== Saccharomyces cerevisiae SPO73 (Sporulation-specific protein 73) ==

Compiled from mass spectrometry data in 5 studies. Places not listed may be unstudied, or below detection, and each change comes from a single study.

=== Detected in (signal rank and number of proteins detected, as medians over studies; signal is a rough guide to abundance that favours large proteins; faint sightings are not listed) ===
cultured cells  #2400 of 3900 (3 studies, 1500 to 2600)

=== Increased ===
diploid SK1 budding yeast cells; 10 h vs 0 h in sporulation medium: 1.7x (n=3)

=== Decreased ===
diploid SK1 budding yeast cells; ndt80 deletion vs wild type, both at 10 h in sporulation medium: 2x (n=3)
clarified lysate of Saccharomyces cerevisiae BY4742 cells from log-phase culture; desiccated and rehydrated soluble fraction vs total lysate: quantified only in total lysate (n=3)
mitochondria isolated from Saccharomyces cerevisiae YPH499 cells; 37 °C vs 23 °C in wild type: 1.9x (n=4)